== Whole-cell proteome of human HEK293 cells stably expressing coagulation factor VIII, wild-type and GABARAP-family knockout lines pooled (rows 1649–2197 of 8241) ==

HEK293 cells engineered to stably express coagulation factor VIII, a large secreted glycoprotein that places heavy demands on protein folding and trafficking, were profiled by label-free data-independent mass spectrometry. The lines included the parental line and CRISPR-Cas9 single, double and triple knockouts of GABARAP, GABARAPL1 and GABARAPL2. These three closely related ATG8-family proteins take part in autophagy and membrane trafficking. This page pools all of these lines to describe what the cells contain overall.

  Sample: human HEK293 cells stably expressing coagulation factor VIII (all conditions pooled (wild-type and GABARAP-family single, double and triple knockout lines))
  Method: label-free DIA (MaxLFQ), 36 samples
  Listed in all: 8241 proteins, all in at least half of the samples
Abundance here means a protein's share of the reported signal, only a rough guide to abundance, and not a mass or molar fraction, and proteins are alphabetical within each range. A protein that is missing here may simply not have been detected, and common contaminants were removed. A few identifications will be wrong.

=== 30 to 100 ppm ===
Alanyl-tRNA editing protein Aarsd1 (AARSD1); ATP-binding cassette sub-family B member 6 (ABCB6); ATP-binding cassette sub-family D member 3 (ABCD3); Acyl-CoA dehydrogenase family member 11 (ACAD11); Very long-chain specific acyl-CoA dehydrogenase, mitochondrial (ACADVL); Acyl-coenzyme A thioesterase 9, mitochondrial (ACOT9); Actin, gamma-enteric smooth muscle (ACTG2); ADP-ribosylhydrolase ARH3 (ADPRS); Protein argonaute-2 (AGO2); Adenylate kinase isoenzyme 6 (AK6); A-kinase anchor protein 12 (AKAP12); Aldehyde dehydrogenase family 16 member A1 (ALDH16A1); RNA demethylase ALKBH5 (ALKBH5); AMP deaminase 2 (AMPD2); Rabankyrin-5 (ANKFY1); Ankyrin repeat domain-containing protein 17 (ANKRD17); AP-1 complex subunit beta-1 (AP1B1); AP-1 complex subunit gamma-1 (AP1G1); AP-3 complex subunit beta-1 (AP3B1); AP-3 complex subunit mu-1 (AP3M1); AP-3 complex subunit sigma-1 (AP3S1); DCC-interacting protein 13-alpha (APPL1); Cotranscriptional regulator ARB2A (ARB2A); ADP-ribosylation factor GTPase-activating protein 1 (ARFGAP1).
Arfaptin-2 (ARFIP2); Rho GTPase-activating protein 1 (ARHGAP1); Rho GTPase-activating protein 17 (ARHGAP17); E3 ubiquitin-protein ligase ARIH2 (ARIH2); ADP-ribosylation factor-like protein 2 (ARL2); ADP-ribosylation factor-like protein 3 (ARL3); Armadillo repeat-containing protein 6 (ARMC6); Actin-related protein 2/3 complex subunit 5-like protein (ARPC5L); Beta-arrestin-2 (ARRB2); Argininosuccinate synthase (ASS1); Atlastin-2 (ATL2); Sodium/potassium-transporting ATPase subunit beta-1 (ATP1B1); V-type proton ATPase subunit S1 (ATP6AP1); Ataxin-2 (ATXN2); Large proline-rich protein BAG6 (BAG6); Pre-mRNA-splicing factor SPF27 (BCAS2); Bcl-2-like protein 2 (BCL2L2); B-cell CLL/lymphoma 7 protein family member A (BCL7A); Dehydrogenase/reductase SDR family member 6 (BDH2); Protein Njmu-R1 (C17orf75); Nuclear nucleic acid-binding protein C1D (C1D); Calcium-binding protein 39 (CAB39); Cell adhesion molecule 1 (CADM1); Calcium/calmodulin-dependent protein kinase type II subunit delta (CAMK2D).
F-actin-capping protein subunit alpha-2 (CAPZA2); Probable cysteine--tRNA ligase, mitochondrial (CARS2); Caspase-3 (CASP3); Calpastatin (CAST); Catalase (CAT); Core-binding factor subunit beta (CBFB); Cell division cycle and apoptosis regulator protein 1 (CCAR1); Coiled-coil domain-containing protein 6 (CCDC6); Cyclin-A2 (CCNA2); G2/mitotic-specific cyclin-B1 (CCNB1); Copper chaperone for superoxide dismutase (CCS); CD44 antigen (CD44); CD63 antigen (CD63); CD99 antigen (CD99); Parafibromin (CDC73); CCAAT/enhancer-binding protein zeta (CEBPZ); Cofilin-2 (CFL2); Chromodomain-helicase-DNA-binding protein 3 (CHD3); Calcium homeostasis endoplasmic reticulum protein (CHERP); Charged multivesicular body protein 2a (CHMP2A); Charged multivesicular body protein 5 (CHMP5); Anamorsin (CIAPIN1); Cyclin-dependent kinases regulatory subunit 2 (CKS2); Mitochondrial disaggregase (CLPB).
CCR4-NOT transcription complex subunit 1 (CNOT1); CCR4-NOT transcription complex subunit 2 (CNOT2); CCR4-NOT transcription complex subunit 7 (CNOT7); CCR4-NOT transcription complex subunit 9 (CNOT9); 2',3'-cyclic-nucleotide 3'-phosphodiesterase (CNP); Coilin (COIL); COP9 signalosome complex subunit 6 (COPS6); COP9 signalosome complex subunit 7b (COPS7B); Coatomer subunit zeta-1 (COPZ1); Coronin-7 (CORO7); Cleavage and polyadenylation specificity factor subunit 7 (CPSF7); Carnitine O-palmitoyltransferase 2, mitochondrial (CPT2); Adapter molecule crk (CRK); Cartilage-associated protein (CRTAP); Casein kinase II subunit alpha' (CSNK2A2); Cleavage stimulation factor subunit 1 (CSTF1); C-terminal-binding protein 1 (CTBP1); Beta-catenin-like protein 1 (CTNNBL1); Catenin delta-1 (CTNND1); CTP synthase 2 (CTPS2); RNA polymerase-associated protein CTR9 homolog (CTR9); Cullin-1 (CUL1); Cullin-3 (CUL3); Cullin-4A (CUL4A).
Cullin-4B (CUL4B); Lanosterol 14-alpha demethylase (CYP51A1); Drebrin (DBN1); Deoxycytidine kinase (DCK); Dynactin subunit 1 (DCTN1); Dynactin subunit 3 (DCTN3); Dynactin subunit 4 (DCTN4); DCN1-like protein 5 (DCUN1D5); N(G),N(G)-dimethylarginine dimethylaminohydrolase 1 (DDAH1); DDRGK domain-containing protein 1 (DDRGK1); Probable ATP-dependent RNA helicase DDX20 (DDX20); Probable ATP-dependent RNA helicase DDX47 (DDX47); Probable ATP-dependent RNA helicase DDX49 (DDX49); ATP-dependent RNA helicase DDX50 (DDX50); Sphingolipid delta(4)-desaturase DES1 (DEGS1); Density-regulated protein (DENR); Derlin-1 (DERL1); Derlin-2 (DERL2); ATP-dependent RNA helicase DHX30 (DHX30); Diablo IAP-binding mitochondrial protein (DIABLO); Dimethyladenosine transferase (DIMT1); H/ACA ribonucleoprotein complex subunit DKC1 (DKC1); DnaJ homolog subfamily A member 2 (DNAJA2); DnaJ homolog subfamily B member 1 (DNAJB1).
DnaJ homolog subfamily B member 11 (DNAJB11); DnaJ homolog subfamily C member 3 (DNAJC3); DnaJ homolog subfamily C member 9 (DNAJC9); Dynamin-1-like protein (DNM1L); Dipeptidyl peptidase 3 (DPP3); Dipeptidyl peptidase 9 (DPP9); Dihydropyrimidinase-related protein 2 (DPYSL2); Dihydropyrimidinase-related protein 5 (DPYSL5); Desmoglein-2 (DSG2); D-aminoacyl-tRNA deacylase 1 (DTD1); RNA/RNP complex-1-interacting phosphatase (DUSP11); Segment polarity protein dishevelled homolog DVL-2 (DVL2); Cytoplasmic dynein 1 light intermediate chain 2 (DYNC1LI2); Dynein light chain 2, cytoplasmic (DYNLL2); Enhancer of mRNA-decapping protein 3 (EDC3); Enhancer of mRNA-decapping protein 4 (EDC4); EF-hand domain-containing protein D2 (EFHD2); EH domain-containing protein 1 (EHD1); EH domain-containing protein 4 (EHD4); Translation initiation factor eIF2B subunit alpha (EIF2B1); Translation initiation factor eIF2B subunit beta (EIF2B2); Translation initiation factor eIF2B subunit gamma (EIF2B3); Translation initiation factor eIF2B subunit delta (EIF2B4); ER membrane protein complex subunit 2 (EMC2).
ER membrane protein complex subunit 3 (EMC3); ER membrane protein complex subunit 4 (EMC4); Endoplasmic reticulum membrane protein complex subunit 7 (EMC7); Ribosomal RNA small subunit methyltransferase NEP1 (EMG1); Echinoderm microtubule-associated protein-like 4 (EML4); Enolase-phosphatase E1 (ENOPH1); Transcription and mRNA export factor ENY2 (ENY2); Protein 4.1 (EPB41); Epidermal growth factor receptor substrate 15-like 1 (EPS15L1); GTPase Era, mitochondrial (ERAL1); ERI1 exoribonuclease 3 (ERI3); Exocyst complex component 1 (EXOC1); Exosome complex component RRP42 (EXOSC7); Exosome complex component RRP43 (EXOSC8); Exosome complex component RRP45 (EXOSC9); FAS-associated factor 2 (FAF2); Oxaloacetate tautomerase FAHD1, mitochondrial (FAHD1); Protein FAM91A1 (FAM91A1); Protein FAM98A (FAM98A); Ferrochelatase, mitochondrial (FECH); Fermitin family homolog 2 (FERMT2); Peptidyl-prolyl cis-trans isomerase FKBP5 (FKBP5); Peptidyl-prolyl cis-trans isomerase FKBP7 (FKBP7); Peptidyl-prolyl cis-trans isomerase FKBP9 (FKBP9).
Filamin-C (FLNC); Flotillin-1 (FLOT1); Forkhead box protein K1 (FOXK1); Protein FRG1 (FRG1); Gamma-aminobutyric acid receptor-associated protein-like 2 (GABARAPL2); GA-binding protein alpha chain (GABPA); Large ribosomal subunit protein mL64 (GADD45GIP1); Galactokinase (GALK1); Galactose mutarotase (GALM); Gem-associated protein 4 (GEMIN4); Elongation factor G, mitochondrial (GFM1); Gamma-glutamylcyclotransferase (GGCT); GRB10-interacting GYF protein 2 (GIGYF2); PDZ domain-containing protein GIPC1 (GIPC1); ARF GTPase-activating protein GIT1 (GIT1); Glutaminase kidney isoform, mitochondrial (GLS); Cytokine-like nuclear factor N-PAC (GLYR1); Mannose-1-phosphate guanylyltransferase regulatory subunit alpha (GMPPA); Glucosamine 6-phosphate N-acetyltransferase (GNPNAT1); N-acetylglucosamine-6-sulfatase (GNS); Golgi integral membrane protein 4 (GOLIM4); Golgi phosphoprotein 3 (GOLPH3); Glycerol-3-phosphate dehydrogenase, mitochondrial (GPD2); General transcription factor IIF subunit 1 (GTF2F1).
General transcription factor 3C polypeptide 3 (GTF3C3); Glycogen [starch] synthase, muscle (GYS1); Holocytochrome c-type synthase (HCCS); 5'-deoxynucleotidase HDDC2 (HDDC2); Hepatoma-derived growth factor-related protein 2 (HDGFL2); Haloacid dehalogenase-like hydrolase domain-containing 5 (HDHD5); HEAT repeat-containing protein 1 (HEATR1); Heme-binding protein 1 (HEBP1); Heme-binding protein 2 (HEBP2); Lymphoid-specific helicase (HELLS); Hepatocyte growth factor-regulated tyrosine kinase substrate (HGS); Porphobilinogen deaminase (HMBS); Heterogeneous nuclear ribonucleoprotein L-like (HNRNPLL); Homer protein homolog 2 (HOMER2); Huntingtin-interacting protein K (HYPK); Isocitrate dehydrogenase [NAD] subunit beta, mitochondrial (IDH3B); Isocitrate dehydrogenase [NAD] subunit gamma, mitochondrial (IDH3G); Intraflagellar transport protein 172 homolog (IFT172); Insulin-like growth factor 2 mRNA-binding protein 3 (IGF2BP3); Cation-independent mannose-6-phosphate receptor (IGF2R); NF-kappa-B essential modulator (IKBKG); Scaffold protein ILK (ILK); 2-hydroxyacyl-CoA lyase 2 (ILVBL); Inositol monophosphatase 1 (IMPA1).
Inosine-5'-monophosphate dehydrogenase 1 (IMPDH1); IST1 homolog (IST1); Inosine triphosphate pyrophosphatase (ITPA); Protein IWS1 homolog (IWS1); Kelch repeat and BTB domain-containing protein 6 (KBTBD6); Lysine-specific histone demethylase 1A (KDM1A); Kinesin-like protein KIF11 (KIF11); Kinesin heavy chain isoform 5C (KIF5C); Histone-lysine N-methyltransferase 2C (KMT2C); Importin subunit alpha-5 (KPNA1); Importin subunit alpha-7 (KPNA6); Protein KRI1 homolog (KRI1); KRR1 small subunit processome component homolog (KRR1); Keratin, type I cytoskeletal 18 (KRT18); Kinectin (KTN1); Kynurenine--oxoglutarate transaminase 3 (KYAT3); Ragulator complex protein LAMTOR2 (LAMTOR2); La-related protein 4 (LARP4); La-related protein 4B (LARP4B); La-related protein 7 (LARP7); Lymphoid enhancer-binding factor 1 (LEF1); Galectin-3-binding protein (LGALS3BP); Protein lin-7 homolog C (LIN7C); Protein lin-9 homolog (LIN9).
Protein LRATD2 (LRATD2); Protein LSM14 homolog A (LSM14A); U6 snRNA-associated Sm-like protein LSm7 (LSM7); U6 snRNA-associated Sm-like protein LSm8 (LSM8); Lanosterol synthase (LSS); Putative RNA-binding protein Luc7-like 1 (LUC7L); ADP-ribose glycohydrolase MACROD1 (MACROD1); Dolichyl-diphosphooligosaccharide--protein glycosyltransferase subunit MAGT1 (MAGT1); Mesencephalic astrocyte-derived neurotrophic factor (MANF); Serine/threonine-protein kinase MARK2 (MARK2); Protein max (MAX); Methyl-CpG-binding domain protein 3 (MBD3); NADP-dependent malic enzyme (ME1); NAD-dependent malic enzyme, mitochondrial (ME2); Male-enhanced antigen 1 (MEA1); Chromatin modification-related protein MEAF6 (MEAF6); Melanotransferrin (MELTF); Malectin (MLEC); MMS19 nucleotide excision repair protein homolog (MMS19); MOB-like protein phocein (MOB4); Mannosyl-oligosaccharide glucosidase (MOGS); Mitochondrial pyruvate carrier 2 (MPC2); Mannose-P-dolichol utilization defect 1 protein (MPDU1); Mannose-6-phosphate isomerase (MPI).
55 kDa erythrocyte membrane protein (MPP1); 3-mercaptopyruvate sulfurtransferase (MPST); rRNA methyltransferase 3, mitochondrial (MRM3); Large ribosomal subunit protein uL1m (MRPL1); Large ribosomal subunit protein uL14m (MRPL14); Large ribosomal subunit protein uL15m (MRPL15); Large ribosomal subunit protein bL19m (MRPL19); Large ribosomal subunit protein uL2m (MRPL2); Large ribosomal subunit protein bL21m (MRPL21); Large ribosomal subunit protein mL62 (MRPL58); Large ribosomal subunit protein bL9m (MRPL9); Small ribosomal subunit protein uS11m (MRPS11); Small ribosomal subunit protein uS14m (MRPS14); Small ribosomal subunit protein uS17m (MRPS17); Small ribosomal subunit protein mS40 (MRPS18B); Small ribosomal subunit protein uS2m (MRPS2); Small ribosomal subunit protein mS22 (MRPS22); Small ribosomal subunit protein mS25 (MRPS25); Small ribosomal subunit protein mS27 (MRPS27); Large ribosomal subunit protein mL65 (MRPS30); Small ribosomal subunit protein mS34 (MRPS34); Small ribosomal subunit protein mS35 (MRPS35); Small ribosomal subunit protein bS6m (MRPS6); Small ribosomal subunit protein uS7m (MRPS7).
RNA-binding protein Musashi homolog 2 (MSI2); NADH-ubiquinone oxidoreductase chain 4 (MT-ND4); Mitochondrial carrier homolog 2 (MTCH2); Unconventional myosin-Ic (MYO1C); Unconventional myosin-Ie (MYO1E); N-alpha-acetyltransferase 25, NatB auxiliary subunit (NAA25); NAD kinase 2, mitochondrial (NADK2); Condensin complex subunit 3 (NCAPG); Condensin complex subunit 2 (NCAPH); Nuclear cap-binding protein subunit 2 (NCBP2); Nck-associated protein 1 (NCKAP1); Nicastrin (NCSTN); Kinetochore protein NDC80 homolog (NDC80); Nuclear distribution protein nudE homolog 1 (NDE1); NADH dehydrogenase [ubiquinone] 1 alpha subcomplex subunit 2 (NDUFA2); NADH dehydrogenase [ubiquinone] 1 beta subcomplex subunit 3 (NDUFB3); NADH dehydrogenase [ubiquinone] 1 beta subcomplex subunit 6 (NDUFB6); NADH dehydrogenase [ubiquinone] 1 beta subcomplex subunit 8, mitochondrial (NDUFB8); NADH dehydrogenase [ubiquinone] 1 subunit C2 (NDUFC2); NADH dehydrogenase [ubiquinone] flavoprotein 1, mitochondrial (NDUFV1); NADH dehydrogenase [ubiquinone] flavoprotein 3, mitochondrial (NDUFV3); Negative elongation factor A (NELFA); Negative elongation factor C/D (NELFCD); Negative elongation factor E (NELFE).
NHL repeat-containing protein 2 (NHLRC2); Nucleoside diphosphate kinase 3 (NME3); NAD(P) transhydrogenase, mitochondrial (NNT); Polynucleotide 5'-hydroxyl-kinase NOL9 (NOL9); Neuroplastin (NPTN); Cytosolic 5'-nucleotidase 3A (NT5C3A); 5'-nucleotidase domain-containing protein 1 (NT5DC1); 5'-nucleotidase domain-containing protein 2 (NT5DC2); Cytosolic Fe-S cluster assembly factor NUBP2 (NUBP2); NudC domain-containing protein 3 (NUDCD3); Oxidized purine nucleoside triphosphate hydrolase (NUDT1); Acyl-coenzyme A diphosphatase NUDT19 (NUDT19); FMR1-interacting protein NUFIP2 (NUFIP2); Nuclear pore complex protein Nup153 (NUP153); Nuclear pore complex protein Nup160 (NUP160); Nuclear pore complex protein Nup214 (NUP214); Nucleoporin NUP35 (NUP35); Nucleoporin Nup37 (NUP37); Nuclear pore complex protein Nup85 (NUP85); Nuclear RNA export factor 1 (NXF1); UDP-N-acetylglucosamine--peptide N-acetylglucosaminyltransferase 110 kDa subunit (OGT); Dynamin-like GTPase OPA1, mitochondrial (OPA1); Osteoclast-stimulating factor 1 (OSTF1); OTU domain-containing protein 3 (OTUD3).
Protein kinase C and casein kinase substrate in neurons protein 2 (PACSIN2); Polyadenylate-binding protein-interacting protein 2 (PAIP2); Poly(A)-specific ribonuclease PARN (PARN); Lymphokine-activated killer T-cell-originated protein kinase (PBK); Pyruvate carboxylase, mitochondrial (PC); Pterin-4-alpha-carbinolamine dehydratase (PCBD1); Phosphoenolpyruvate carboxykinase [GTP], mitochondrial (PCK2); PDZ and LIM domain protein 3 (PDLIM3); PDZ and LIM domain protein 5 (PDLIM5); Pyridoxal-dependent decarboxylase domain-containing protein 1 (PDXDC1); Proline-, glutamic acid- and leucine-rich protein 1 (PELP1); Prefoldin subunit 4 (PFDN4); ATP-dependent 6-phosphofructokinase, muscle type (PFKM); Glycerol-3-phosphate phosphatase (PGP); PHD finger protein 3 (PHF3); Phosphorylase b kinase regulatory subunit alpha, liver isoform (PHKA2); Membrane-associated phosphatidylinositol transfer protein 1 (PITPNM1); Phospholipase A-2-activating protein (PLAA); 1-phosphatidylinositol 4,5-bisphosphate phosphodiesterase gamma-1 (PLCG1); Procollagen-lysine,2-oxoglutarate 5-dioxygenase 2 (PLOD2); Pyridoxal phosphate homeostasis protein (PLPBP); Pleiotropic regulator 1 (PLRG1); Phosphomannomutase 2 (PMM2); GDP-fucose protein O-fucosyltransferase 1 (POFUT1).
Pogo transposable element with ZNF domain (POGZ); DNA polymerase delta subunit 2 (POLD2); DNA polymerase delta subunit 3 (POLD3); Polymerase delta-interacting protein 2 (POLDIP2); Polymerase delta-interacting protein 3 (POLDIP3); DNA polymerase epsilon subunit 3 (POLE3); DNA-directed RNA polymerase I subunit RPA1 (POLR1A); DNA-directed RNA polymerase I subunit RPA2 (POLR1B); DNA-directed RNA polymerases I and III subunit RPAC2 (POLR1D); DNA-directed RNA polymerase II subunit RPB2 (POLR2B); DNA-directed RNA polymerases I, II, and III subunit RPABC2 (POLR2F); DNA-directed RNA polymerases I, II, and III subunit RPABC5 (POLR2L); Ribonucleases P/MRP protein subunit POP1 (POP1); Protein phosphatase methylesterase 1 (PPME1); Protein phosphatase 1 regulatory subunit 14B (PPP1R14B); Protein phosphatase 1 regulatory subunit 7 (PPP1R7); Serine/threonine-protein phosphatase 2A 56 kDa regulatory subunit delta isoform (PPP2R5D); Guanine nucleotide-exchange factor SEC12 (PREB); DNA primase large subunit (PRIM2); cAMP-dependent protein kinase catalytic subunit alpha (PRKACA); Protein arginine N-methyltransferase 3 (PRMT3); Serine/threonine-protein kinase PRP4 homolog (PRP4K); U4/U6 small nuclear ribonucleoprotein Prp3 (PRPF3); Protein PRRC2C (PRRC2C).
26S proteasome non-ATPase regulatory subunit 9 (PSMD9); Proteasome activator complex subunit 2 (PSME2); PSME3-interacting protein (PSME3IP1); Proteasome inhibitor PI31 subunit (PSMF1); Proteasome assembly chaperone 2 (PSMG2); Small ribosomal subunit protein mS39 (PTCD3); Phosphatidylserine synthase 1 (PTDSS1); Receptor-type tyrosine-protein phosphatase F (PTPRF); Pumilio homolog 1 (PUM1); Periodic tryptophan protein 1 homolog (PWP1); Glycogen phosphorylase, brain form (PYGB); Partner of Y14 and mago (PYM1); Queuosine 5'-phosphate N-glycosylase/hydrolase (QNG1); Queuine tRNA-ribosyltransferase accessory subunit 2 (QTRT2); Ras-related protein Rab-18 (RAB18); Ras-related protein Rab-21 (RAB21); Ras-related protein Rab-34 (RAB34); Ras-related protein Rab-9A (RAB9A); RAF proto-oncogene serine/threonine-protein kinase (RAF1); Ras-related protein Ral-A (RALA); Rap1 GTPase-GDP dissociation stimulator 1 (RAP1GDS1); Ribonucleoprotein PTB-binding 1 (RAVER1); RanBP-type and C3HC4-type zinc finger-containing protein 1 (RBCK1); RNA-binding protein 10 (RBM10).
RNA-binding protein 15 (RBM15); RNA-binding protein 26 (RBM26); RNA-binding protein 4 (RBM4); Retinol dehydrogenase 11 (RDH11); ATP-dependent DNA helicase Q5 (RECQL5); Transcription factor p65 (RELA); Protein RER1 (RER1); DNA repair protein REV1 (REV1); Replication factor C subunit 1 (RFC1); 2-iminobutanoate/2-iminopropanoate deaminase (RIDA); Regulator of microtubule dynamics protein 3 (RMDN3); Ribonuclease H2 subunit A (RNASEH2A); E3 ubiquitin-protein ligase RING2 (RNF2); mRNA cap guanine-N(7) methyltransferase (RNMT); Ribosomal protein eL42-like (RPL36AL); Large ribosomal subunit protein eL37 (RPL37); RRP12-like protein (RRP12); Ras suppressor protein 1 (RSU1); RNA polymerase-associated protein RTF1 homolog (RTF1); Scaffold attachment factor B2 (SAFB2); Sorting and assembly machinery component 50 homolog (SAMM50); Histone deacetylase complex subunit SAP18 (SAP18); U4/U6.U5 tri-snRNP-associated protein 1 (SART1); Secretory carrier-associated membrane protein 1 (SCAMP1).
Lysosome membrane protein 2 (SCARB2); Saccharopine dehydrogenase-like oxidoreductase (SCCPDH); Stearoyl-CoA desaturase (SCD); Sec1 family domain-containing protein 1 (SCFD1); Secretogranin-3 (SCG3); Sex comb on midleg-like protein 2 (SCML2); Protein scribble homolog (SCRIB); N-terminal kinase-like protein (SCYL1); Syntenin-1 (SDCBP); Epimerase family protein SDR39U1 (SDR39U1); Signal peptidase complex catalytic subunit SEC11A (SEC11A); Protein SEC13 homolog (SEC13); Protein transport protein Sec23B (SEC23B); Protein transport protein Sec24B (SEC24B); Histone-lysine N-methyltransferase SETD7 (SETD7); Sideroflexin-2 (SFXN2); Small glutamine-rich tetratricopeptide repeat-containing protein beta (SGTB); Electrogenic aspartate/glutamate antiporter SLC25A12, mitochondrial (SLC25A12); SLC35A4 upstream open reading frame protein (SLC35A4); Large neutral amino acids transporter small subunit 1 (SLC7A5); Stromal membrane-associated protein 2 (SMAP2); SWI/SNF-related matrix-associated actin-dependent regulator of chromatin subfamily A containing DEAD/H box 1 (SMARCAD1); SWI/SNF-related matrix-associated actin-dependent regulator of chromatin subfamily D member 2 (SMARCD2); SNW domain-containing protein 1 (SNW1).
Sorting nexin-12 (SNX12); Sorting nexin-27 (SNX27); Sperm-associated antigen 7 (SPAG7); Spartin (SPART); Kinetochore protein Spc25 (SPC25); Proto-oncogene tyrosine-protein kinase Src (SRC); SRSF protein kinase 1 (SRPK1); Signal recognition particle receptor subunit alpha (SRPRA); Serine/arginine-rich splicing factor 10 (SRSF10); RNA polymerase II subunit A C-terminal domain phosphatase SSU72 (SSU72); Cohesin subunit SA-2 (STAG2); Signal transducer and activator of transcription 1-alpha/beta (STAT1); Double-stranded RNA-binding protein Staufen homolog 1 (STAU1); Serine/threonine-protein kinase 4 (STK4); Dolichyl-diphosphooligosaccharide--protein glycosyltransferase subunit STT3B (STT3B); Succinate--CoA ligase [ADP-forming] subunit beta, mitochondrial (SUCLA2); Suppressor of fused homolog (SUFU); Sulfotransferase 1A3 (SULT1A3/SULT1A4); FACT complex subunit SPT16 (SUPT16H); ATP-dependent RNA helicase SUPV3L1, mitochondrial (SUPV3L1); Symplekin (SYMPK); Synaptophysin-like protein 1 (SYPL1); Translational activator of cytochrome c oxidase 1 (TACO1); TBC1 domain family member 10B (TBC1D10B).
Testin (TES); Testis-expressed protein 10 (TEX10); THO complex subunit 1 (THOC1); THO complex subunit 6 (THOC6); Thimet oligopeptidase (THOP1); THUMP domain-containing protein 1 (THUMPD1); Mitochondrial import inner membrane translocase subunit Tim9 (TIMM9); TIP41-like protein (TIPRL); Transmembrane 9 superfamily member 4 (TM9SF4); Translation machinery-associated protein 16 (TMA16); Calcium load-activated calcium channel (TMCO1); Transmembrane emp24 domain-containing protein 2 (TMED2); Transmembrane emp24 domain-containing protein 4 (TMED4); Transmembrane protein 256 (TMEM256); Transmembrane protein 43 (TMEM43); Transmembrane protein 70, mitochondrial (TMEM70); Sigma intracellular receptor 2 (TMEM97); Protein disulfide-isomerase TMX3 (TMX3); Transportin-3 (TNPO3); Toll-interacting protein (TOLLIP); Mitochondrial import receptor subunit TOM7 homolog (TOMM7); Torsin-1A-interacting protein 1 (TOR1AIP1); Tumor protein D52 (TPD52); Tripeptidyl-peptidase 1 (TPP1).
Transformer-2 protein homolog alpha (TRA2A); Trafficking protein particle complex subunit 3 (TRAPPC3); E3 ubiquitin/ISG15 ligase TRIM25 (TRIM25); Telomerase RNA component interacting RNase (TRIR); tRNA (adenine(58)-N(1))-methyltransferase non-catalytic subunit TRM6 (TRMT6); Tumor susceptibility gene 101 protein (TSG101); Tetratricopeptide repeat protein 13 (TTC13); Tetratricopeptide repeat protein 4 (TTC4); Gamma-tubulin complex component 2 (TUBGCP2); Twinfilin-2 (TWF2); Gamma-taxilin (TXLNG); Thioredoxin-like protein 4A (TXNL4A); Thioredoxin reductase 1, cytoplasmic (TXNRD1); Ubiquitin-conjugating enzyme E2 E1 (UBE2E1); Ubiquitin-conjugating enzyme E2 T (UBE2T); Ubiquitin-protein ligase E3A (UBE3A); Ubiquitin-like protein 4A (UBL4A); Ubiquitin-like domain-containing CTD phosphatase 1 (UBLCP1); E3 ubiquitin-protein ligase UBR4 (UBR4); UBX domain-containing protein 4 (UBXN4); Uridine-cytidine kinase 2 (UCK2); Ubiquitin recognition factor in ER-associated degradation protein 1 (UFD1); E3 UFM1-protein ligase 1 (UFL1); RING finger protein unkempt homolog (UNK).
Regulator of nonsense transcripts 3B (UPF3B); Cytochrome b-c1 complex subunit 9 (UQCR10); Cytochrome b-c1 complex subunit 7 (UQCRB); Cytochrome b-c1 complex subunit 8 (UQCRQ); Unconventional prefoldin RPB5 interactor 1 (URI1); Ubiquitin carboxyl-terminal hydrolase 47 (USP47); Utrophin (UTRN); Vesicle-associated membrane protein 3 (VAMP3); Vacuolar protein-sorting-associated protein 25 (VPS25); WW domain-binding protein 11 (WBP11); WD repeat-containing protein 5 (WDR5); Exportin-7 (XPO7); DNA repair protein XRCC1 (XRCC1); ATP-dependent zinc metalloprotease YME1L1 (YME1L1); YTH domain-containing family protein 1 (YTHDF1); Zinc finger CCCH domain-containing protein 11A (ZC3H11A); Zinc finger CCCH-type antiviral protein 1 (ZC3HAV1); E3 ubiquitin-protein ligase ZNF598 (ZNF598); Cytoplasmic 60S subunit biogenesis factor ZNF622 (ZNF622); Zinc finger protein 638 (ZNF638); Protein ZNRD2 (ZNRD2).